Gallus gallus NRDE2 (NRDE-2, necessary for RNA interference, domain containing)

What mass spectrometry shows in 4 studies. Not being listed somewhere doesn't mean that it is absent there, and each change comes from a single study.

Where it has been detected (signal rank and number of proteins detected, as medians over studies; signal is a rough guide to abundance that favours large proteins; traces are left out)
* midbrain; no. 3800 of 5800 (1 study)
* DT40 cells; no. 4000 of 6100 (1 study)
* bursa of Fabricius (Gallus gallus with Reticuloendotheliosis virus); no. 3900 of 5600 (1 study)

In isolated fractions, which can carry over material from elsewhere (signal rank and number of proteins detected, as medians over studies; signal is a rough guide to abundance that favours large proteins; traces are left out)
* DT40 cells, chromatin; no. 990 of 4200 (1 study)